pyk (Pyruvate kinase) in Streptococcus pneumoniae

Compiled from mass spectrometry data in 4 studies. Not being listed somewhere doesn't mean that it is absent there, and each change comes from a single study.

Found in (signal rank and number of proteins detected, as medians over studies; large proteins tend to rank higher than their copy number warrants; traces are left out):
cultured cells — no. 10 of 1200 (2 studies, 8 to 13)

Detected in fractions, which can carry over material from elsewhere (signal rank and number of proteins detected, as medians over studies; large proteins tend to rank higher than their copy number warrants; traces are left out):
cultured cells, cell surface — no. 41 of 150 (1 study)
cultured cells, extracellular vesicles — no. 160 of 660 (1 study)